## cox6a2 – Cytochrome c oxidase subunit in Danio rerio [Q66I77]

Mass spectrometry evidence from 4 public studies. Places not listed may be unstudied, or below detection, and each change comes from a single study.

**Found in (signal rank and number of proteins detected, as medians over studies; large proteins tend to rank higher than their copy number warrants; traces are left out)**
ventricle [#270 of 5000 (1 study)]
atrium [#370 of 5300 (1 study)]
heart [#260 of 1200 (1 study)]
heart atrium [#290 of 830 (1 study)]
liver [#2100 of 5200 (1 study)]